Mdm4 Protein Mdm4, Mus musculus

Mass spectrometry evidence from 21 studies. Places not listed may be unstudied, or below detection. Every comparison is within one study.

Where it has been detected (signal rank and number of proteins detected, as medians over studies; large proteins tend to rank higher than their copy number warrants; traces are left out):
* late 1-cell embryo; no. 800 of 5200 (2 studies, 720 to 880)
* late 2-cell embryo; no. 910 of 5200 (2 studies, 770 to 1100)
* MII oocytes; no. 920 of 5200 (3 studies, 750 to 1200)
* 4-cell embryo; no. 1200 of 3600 (2 studies)
* 2-cell embryo; no. 1000 of 2200 (1 study)
* 1-cell embryo; no. 1100 of 2500 (1 study)
* oocytes and preimplantation embryos; no. 1200 of 2600 (1 study)
* oocytes; no. 1400 of 2800 (6 studies, 610 to 3900)
* full-grown oocytes; no. 1600 of 3200 (2 studies, 1300 to 2000)
* Pfa1 embryonic fibroblasts; no. 1600 of 2800 (1 study)
* embryonic stem cells; no. 5100 of 7700 (2 studies, 4800 to 5400)
* brain; no. 6200 of 9400 (1 study)

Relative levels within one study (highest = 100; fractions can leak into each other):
* late 1-cell embryo 100, MII oocytes 97, late 2-cell embryo 85, 4-cell embryo 69, down to blastocyst 3

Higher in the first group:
* membrane fraction of bone marrow cells from INR leukemic mice co-cultured with bone marrow endothelial cells; Compound 27 Elovl1 inhibitor (7 days) vs vehicle: 1.8× (n=3)
* CD8+ T cells from wild-type mice; CD3/CD28 stimulation for 48 h vs not stimulated, Foxk1 knockout: 4.4× (n=4)
* oocytes isolated from mouse ovaries; postnatal day 5 vs day 2: 3× (n=6)
* oocytes isolated from mouse ovaries; postnatal day 10 vs day 5: 2.4× (n=6)

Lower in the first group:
* mouse oocytes and preimplantation embryos; 8-cell embryo vs 4-cell embryo: 2× (n=3)
* blastocysts from C57BL/6J female x PWK/PhJ male mice, cultured in vitro from 8-cell embryos vs full-grown oocytes of C57BL/6J female mice; blastocyst vs full-grown oocyte: quantified only in Full-grown oocyte (n=2)
* mouse embryonic stem cells (E14TG2a) differentiated towards epiblast-like cells; 48 h of epiblast-like cell induction vs untreated: quantified only in 0 min (n=4)
* mouse embryonic stem cells (E14TG2a) differentiated towards epiblast-like cells; 72 h of epiblast-like cell induction vs untreated: quantified only in 0 min (n=4)
* primary hepatocytes isolated from liver of adult male C57BL/6NTac mice and 2D-cultured vs liver of adult male C57BL/6NTac mice; 24 h 2D culture of primary hepatocytes vs whole liver: quantified only in Liver (n=8)
* in vitro polarised CD4+ T cells from spleen and lymph nodes of mice; pathogenic Th2 (TSLP + anti-GITR) vs classical Th2 polarisation, in HDAC1 knockout cells: 1.4× (n=4)

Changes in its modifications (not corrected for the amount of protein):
* S179 phosphorylation (UID38142): Xrcc5 (Ku80) knockout mouse IB10 embryonic stem cells; 1 Gy X-rays vs unirradiated, 0.5 h after irradiation, in Xrcc5 (Ku80) knockout cells: 2.2× higher (n=4)
* S341 phosphorylation (O35618): mouse Ba/F3 pro-B cells expressing JAK2 V617F; Ybx1 shRNA knockdown vs non-targeting shRNA: 1.7× lower (n=4)